== MIER1 Mesoderm induction early response protein 1 in Homo sapiens (entries 1 to 194 of 388) ==

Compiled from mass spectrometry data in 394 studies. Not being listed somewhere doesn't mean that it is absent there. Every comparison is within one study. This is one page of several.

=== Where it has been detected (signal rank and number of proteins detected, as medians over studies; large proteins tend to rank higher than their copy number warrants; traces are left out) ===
- skull	#590 of 4200 (2 studies, 280 to 890)
- vertebra bone marrow	#760 of 5400 (1 study)
- pelvis	#960 of 5400 (1 study)
- pelvis bone marrow	#1100 of 5500 (1 study)
- vertebra	#1100 of 5700 (1 study)
- tonsil	#1100 of 5000 (1 study)
- UM-UC-3 cells	#1200 of 5200 (1 study)
- mammary xenograft tumor (Homo sapiens with Mus musculus)	#2000 of 8100 (1 study)
- HFFF-TERT fibroblasts (Homo sapiens with human cytomegalovirus)	#1700 of 5800 (1 study)
- T-ALL cells	#2300 of 7500 (1 study)
- cultured breast cell line	#2200 of 6900 (1 study)
- granulosa cells	#2000 of 5200 (2 studies, 170 to 3800)
- RC-K8 cells	#2400 of 7800 (1 study)
- skull bone marrow	#1800 of 4300 (1 study)
- OCI-Ly1 cells	#2600 of 7900 (1 study)
- LM2 cells	#2600 of 7400 (1 study)
- ovarian clear cell carcinoma cells	#2400 of 6100 (1 study)
- KURAMOCHI cells	#2200 of 5100 (1 study)
- KBM-7 cells	#2700 of 7500 (1 study)
- AC16 cells (Homo sapiens with Severe acute respiratory syndrome coronavirus 2)	#2100 of 4400 (1 study)
- MEG-01 cells	#2700 of 7300 (2 studies, 2500 to 2800)
- cervical squamous cell carcinoma cells	#2500 of 6300 (1 study)
- HEK293T cells (Homo sapiens with Severe acute respiratory syndrome coronavirus 2)	#2300 of 5200 (1 study)
- H460 cells	#2500 of 6500 (1 study)
- mammary epithelial and breast cancer cell lines	#2100 of 4300 (1 study)
- LS180 cells	#3300 of 11000 (1 study)
- SaOS-2 cells	#2300 of 5400 (2 studies, 1200 to 3500)
- metastatic pancreatic ductal adenocarcinoma tumor	#2700 of 7000 (1 study)
- LS1034 cells	#2900 of 7900 (1 study)
- mobilized peripheral blood CD34+ cells	#3000 of 8300 (1 study)
- HaCaT cells (Homo sapiens with Human alphaherpesvirus 1)	#2500 of 5800 (1 study)
- leukemic stem/progenitor cells	#2900 of 7800 (1 study)
- peripheral blood mononuclear cells	#2600 of 6300 (3 studies, 2100 to 3700)
- Hs 578T cells	#2500 of 5500 (1 study)
- skin mast cells	#1800 of 2900 (1 study)
- colon cancer cells	#2600 of 6100 (1 study)
- head and neck squamous cell carcinoma tumor	#3200 of 9200 (1 study)
- memory T cells	#2500 of 5500 (1 study)
- Mast97 cells	#3200 of 8700 (1 study)
- T cells	#2200 of 4100 (4 studies, 1800 to 2500)
- LP-1 cells	#3100 of 8100 (1 study)
- OV81.2 cells	#3000 of 7200 (1 study)
- OVSAHO cells	#2500 of 5000 (1 study)
- HPAC cells	#2700 of 6100 (1 study)
- MOLT-4 cells	#2600 of 5600 (2 studies, 2200 to 3000)
- HMC3 cells	#3200 of 8100 (2 studies, 2800 to 3500)
- SNU-C5 cells (Homo sapiens with Escherichia coli)	#3400 of 9100 (1 study)
- OV231 cells	#3000 of 7200 (1 study)
- RPMI-8226 cells	#2800 of 6200 (2 studies, 2600 to 3000)
- HFFF-TERT fibroblasts (Homo sapiens with Human betaherpesvirus 5)	#3000 of 7000 (2 studies, 2700 to 3300)
- KCNR cells	#3400 of 8700 (1 study)
- adipose tissue mast cells	#2000 of 3000 (1 study)
- NALM-6 cells	#3300 of 8100 (1 study)
- SNU-C5 cells	#3200 of 8000 (1 study)
- TEX cells	#3000 of 6800 (1 study)
- IGROV1 cells	#2600 of 5200 (1 study)
- iPSC-derived midbrain progenitor cells	#3000 of 6700 (1 study)
- CD4+ T cells	#3200 of 7700 (2 studies, 2900 to 3600)
- naive T cells	#2700 of 5400 (1 study)
- CD4+CCR6+ T cells	#2600 of 5000 (1 study)
- HEL92.1.7 cells	#2800 of 5800 (1 study)
- CD34+ hematopoietic stem/progenitor cells	#3100 of 7000 (1 study)
- CD8+ CAR-T cells	#3000 of 6400 (1 study)
- OVCAR-8 cells	#3000 of 6300 (2 studies, 2700 to 3200)
- ARPE-19 cells	#3400 of 8300 (1 study)
- SEM cells	#3400 of 8100 (1 study)
- pericytes (Homo sapiens with Severe acute respiratory syndrome coronavirus 2)	#3100 of 6500 (1 study)
- 1BR3-hTERT cells	#3300 of 7400 (1 study)
- HFFF2 cells (Homo sapiens with Human betaherpesvirus 5)	#3200 of 6800 (1 study)
- WM239A cells	#3300 of 7100 (1 study)
- brain microvascular endothelial cells	#3000 of 5900 (2 studies, 2300 to 3700)
- NIH:OVCAR-3 cells	#2700 of 4900 (1 study)
- fibroblasts (Homo sapiens with Human betaherpesvirus 5)	#3300 of 6900 (1 study)
- low-density neutrophils	#2200 of 3200 (1 study)
- KM12L4a cells	#3000 of 5600 (1 study)
- TIG-3 cells	#3200 of 6700 (1 study)
- HEK293 cells	#3400 of 7100 (24 studies, middle half 2500 to 3700)
- hTERT RPE-1 cells	#3500 of 7800 (2 studies, 2700 to 4300)
- iPSC-derived astrocytes (Homo sapiens with JC polyomavirus)	#3500 of 7600 (1 study)
- EBC-1 cells	#3400 of 7100 (1 study)
- fibroblasts (Homo sapiens with Murine respirovirus)	#3400 of 7300 (1 study)
- LX-2 cells	#3400 of 7300 (2 studies, 3300 to 3500)
- prostate cancer cells	#3900 of 9600 (1 study)
- SUM159PT cells	#3300 of 6800 (2 studies, 3000 to 3600)
- pericytes (Homo sapiens with Human immunodeficiency virus 1 with Severe acute respiratory syndrome coronavirus 2)	#3200 of 6500 (1 study)
- neutrophils	#2900 of 5000 (1 study)
- Jurkat cells	#3300 of 6800 (9 studies, middle half 2600 to 3800)
- T24 cells	#3600 of 7700 (2 studies, 3100 to 4000)
- H441 cells	#3500 of 7600 (1 study)
- OPM-2 cells	#3700 of 8100 (1 study)
- MAST109 cells	#3800 of 8700 (1 study)
- MM.1S cells	#3400 of 6800 (5 studies, 2200 to 3700)
- pancreatic cancer cell lines	#2400 of 3500 (1 study)
- OVCAR-3 cells	#3800 of 8700 (2 studies, 2700 to 5000)
- lymphoma cell lines	#4000 of 9100 (1 study)
- K562 cells	#3500 of 7000 (15 studies, middle half 3100 to 4200)
- stem cell-derived islets	#2800 of 4700 (1 study)
- Panc 10.05 cells	#3100 of 5500 (1 study)
- hESC-derived organoids	#3500 of 7200 (1 study)
- Flp-In T-REx 293 cells	#3800 of 8300 (1 study)
- AML cells	#3200 of 5800 (4 studies, 3000 to 3800)
- COR-L24 cells	#3900 of 8500 (1 study)
- stem cell-derived cerebral organoids	#3100 of 5600 (1 study)
- UT-7 cells	#3200 of 5900 (1 study)
- Merkel cell carcinoma xenograft tumor (Homo sapiens with Mus musculus)	#4400 of 11000 (1 study)
- HLE-B3 cells	#2900 of 4600 (1 study)
- Huh7 xenograft tumor (Homo sapiens with Mus musculus)	#2800 of 4400 (1 study)
- fibroblasts (Homo sapiens with human cytomegalovirus)	#3500 of 6600 (1 study)
- CaOV3 cells	#3000 of 5000 (1 study)
- SCaBER cells	#3100 of 5400 (1 study)
- neural progenitor cells	#3700 of 7500 (2 studies, 2500 to 4900)
- PSN1 cells	#4000 of 8900 (1 study)
- N/TERT-1 keratinocytes	#3600 of 6900 (1 study)
- SW1990 cells	#3600 of 7000 (1 study)
- EA.hy926 cells	#3800 of 7900 (2 studies, 3800 to 3900)
- A1847 cells	#2900 of 4400 (1 study)
- A-498 cells	#3700 of 7400 (1 study)
- A2780 cells	#3700 of 7300 (3 studies, 3000 to 4500)
- HT-29 cells	#4100 of 9100 (3 studies, 4000 to 4900)
- 22Rv1 cells	#3200 of 5500 (2 studies, 3000 to 3400)
- cultured cancer cells	#4000 of 8300 (1 study)
- MUTZ-3 cells	#2800 of 4200 (1 study)
- HEK293T cells	#3700 of 7100 (20 studies, middle half 3200 to 4000)
- CD4+ CAR-T cells	#3100 of 5100 (1 study)
- KMS-34 cells	#3000 of 4700 (1 study)
- AC16 cells	#3600 of 6500 (2 studies, 3300 to 3900)
- glioblastoma cells	#4100 of 8700 (2 studies, 3400 to 4900)
- U2OS cells	#3700 of 7000 (10 studies, middle half 3300 to 4000)
- pericytes	#3600 of 6500 (1 study)
- PANC-1 cells	#4000 of 7800 (3 studies, 3200 to 4300)
- kidney tubular epithelial cells	#4400 of 9200 (1 study)
- MD55A3 cells	#4000 of 7700 (1 study)
- MDA-MB-231 cells	#3800 of 7000 (9 studies, middle half 3400 to 4100)
- THP-1 cells	#3600 of 6100 (8 studies, middle half 3300 to 3900)
- MEL202 R625G-DEG cells	#4100 of 7900 (1 study)
- MOLM-13 cells	#4000 of 7600 (2 studies)
- A375 cells	#3600 of 6200 (7 studies, 2300 to 4600)
- HFFF2 cells	#3800 of 6700 (1 study)
- Kasumi-1 cells	#3300 of 5000 (2 studies, 2600 to 3900)
- fibroblasts	#4000 of 7300 (3 studies, 3500 to 4900)
- glioma stem cells	#4300 of 8500 (2 studies, 3900 to 4700)
- peripheral blood AML blasts	#3400 of 5500 (1 study)
- embryoid bodies	#4500 of 9500 (1 study)
- K029A cells	#3800 of 6600 (1 study)
- blood neutrophils	#3300 of 5000 (1 study)
- colorectal tumor	#4600 of 10000 (1 study)
- cerebral organoids	#4000 of 7500 (3 studies, 3400 to 4500)
- SET-2 cells	#3600 of 5900 (1 study)
- T-REx-293 cells	#4400 of 8900 (1 study)
- HT-1080 cells	#4300 of 8500 (2 studies, 3700 to 5000)
- iPSC-derived retinal pigment epithelium	#4100 of 7600 (1 study)
- SH-SY5Y cells	#4400 of 8400 (9 studies, middle half 3900 to 4600)
- HUVEC	#4500 of 8900 (2 studies, 4100 to 4800)
- embryonic stem cells	#4300 of 8100 (4 studies, 2400 to 4900)
- LS174T cells	#3700 of 6000 (1 study)
- Huh7 cells (Homo sapiens with SARS coronavirus)	#3800 of 6500 (1 study)
- ERα-CALUX cells	#3300 of 4700 (1 study)
- SK-OV-3 cells	#3400 of 4900 (1 study)
- HCT116 cells	#4200 of 7600 (10 studies, middle half 3900 to 4700)
- lung	#4800 of 9800 (2 studies, 4600 to 4900)
- induced pluripotent stem cells	#4300 of 7900 (11 studies, middle half 4100 to 4600)
- peripheral blood leukemia cells	#3600 of 5700 (2 studies, 3400 to 3900)
- urothelial cells (Homo sapiens with BK polyomavirus)	#4200 of 7500 (1 study)
- HaCaT cells	#4400 of 8400 (3 studies, 2500 to 5300)
- NT2-D1 cells	#3400 of 5000 (1 study)
- urothelial cells	#4200 of 7500 (1 study)
- PL-21 cells	#3700 of 5700 (1 study)
- SKM-1 cells	#3800 of 6000 (1 study)
- AMO-1 cells	#3500 of 5300 (1 study)
- melanoma cells	#4200 of 7400 (1 study)
- Ramos cells	#4000 of 6700 (2 studies, 3900 to 4100)
- GP2d cells	#3800 of 6200 (1 study)
- MIA PaCa-2 cells	#3900 of 6500 (2 studies, 3200 to 4700)
- colorectal cancer organoids	#3800 of 6200 (1 study)
- aortic endothelial cells	#4500 of 8600 (1 study)
- GAMG cells	#4100 of 7000 (2 studies, 4000 to 4100)
- iPSC-derived myoblasts	#3700 of 5700 (1 study)
- MFM223 and MDA-MB-231 cells	#4100 of 6900 (1 study)
- LPS141 cells	#4000 of 6600 (1 study)
- AML blasts	#3500 of 5000 (1 study)
- renal proximal tubular epithelial cells (Homo sapiens with BK polyomavirus)	#4300 of 7500 (1 study)
- SW480 cells	#4600 of 8500 (3 studies, 4600 to 5700)
- JHOC-5 cells	#4100 of 6900 (2 studies, 3000 to 5100)
- Huh7 cells	#4300 of 7500 (8 studies, middle half 3900 to 4700)
- ME-1 cells	#3800 of 5800 (1 study)
- DLD-1 cells	#4700 of 8900 (3 studies, 4500 to 4900)
- synovial membrane	#4200 of 7000 (1 study)
- KG-1 cells	#3900 of 6000 (1 study)
- MCF10A cells	#4500 of 8300 (2 studies, 4200 to 4900)
- giant cell tumor of bone cells	#4200 of 7000 (1 study)
- A549-hACE2 cells (Homo sapiens with Severe acute respiratory syndrome coronavirus 2)	#4100 of 6700 (1 study)
- HMy2.C1R cells	#4400 of 7700 (1 study)
- renal proximal tubular epithelial cells	#4400 of 7500 (1 study)
- SD-1 cells	#3800 of 5700 (1 study)